**Chlorocebus sabaeus GTF3C4 – General transcription factor IIIC subunit 4**

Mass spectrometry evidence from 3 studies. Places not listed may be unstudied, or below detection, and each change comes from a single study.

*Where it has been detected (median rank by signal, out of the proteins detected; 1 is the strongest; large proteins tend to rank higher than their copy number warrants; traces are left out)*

• COS-7 cells | no. 2400 of 7900 (1 study)
• Vero E6 cells (Chlorocebus sabaeus with Severe acute respiratory syndrome coronavirus 2) | no. 3500 of 5300 (2 studies, 3000 to 3900)
• Vero E6 cells | no. 4000 of 6100 (1 study)